Title: tam1 (Uncharacterized protein tam1) in Schizosaccharomyces pombe

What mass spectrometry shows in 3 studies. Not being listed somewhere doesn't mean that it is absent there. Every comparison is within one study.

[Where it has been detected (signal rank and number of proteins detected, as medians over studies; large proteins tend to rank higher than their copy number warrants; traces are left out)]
- cultured cells: no. 1300 of 2300 (1 study)

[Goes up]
- phosphate-free medium for 24 h vs before starvation [Schizosaccharomyces pombe whole-cell lysates]: 1.3-fold

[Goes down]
- phosphate starvation for 12 h vs phosphate-replete medium [culture medium of Schizosaccharomyces pombe cells grown in defined synthetic medium for 12 h]: 2.3-fold (n=3)